6-Hydroxytetradeca-2,4,8-trienoic acid

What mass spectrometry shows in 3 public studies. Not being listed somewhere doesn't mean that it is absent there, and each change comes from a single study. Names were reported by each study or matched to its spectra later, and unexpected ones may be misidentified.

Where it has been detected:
larva (Danio rerio) | 1 study
fibroblasts (Homo sapiens) | 1 study
skeletal muscle (Mus musculus) | 1 study
soft tissue sarcoma (Mus musculus) | 1 study